== Oryza sativa LOC_Os03g59740, ADP-ribosylation factor [Q7XZG0] ==

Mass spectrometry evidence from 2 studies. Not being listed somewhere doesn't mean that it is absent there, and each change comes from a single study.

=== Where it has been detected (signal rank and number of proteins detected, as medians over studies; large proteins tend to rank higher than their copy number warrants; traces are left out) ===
  shoot  rank 1700 of 4300 (1 study)
  shoot (Oryza sativa with Rhizoctonia solani)  rank 1800 of 4300 (1 study)

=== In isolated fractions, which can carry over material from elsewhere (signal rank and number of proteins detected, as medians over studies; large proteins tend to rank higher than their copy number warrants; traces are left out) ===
  leaf sheath, plasma membrane  rank 360 of 1900 (1 study)